Bordetella pertussis panD (Aspartate 1-decarboxylase)

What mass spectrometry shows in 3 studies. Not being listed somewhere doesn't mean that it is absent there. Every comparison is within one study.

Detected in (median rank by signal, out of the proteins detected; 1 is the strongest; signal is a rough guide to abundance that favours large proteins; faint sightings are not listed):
  cultured cells; no. 360 of 1500 (3 studies, 220 to 640)

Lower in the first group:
  Bordetella pertussis Tohama I cultured in Steiner-Scholte medium | hfq deletion vs wild type, both in iron-depleted medium | 1.6-fold (n=4)
  Bordetella pertussis Tohama I cultured in Steiner-Scholte medium | iron-depleted vs iron-replete medium, hfq mutant | 2-fold (n=4)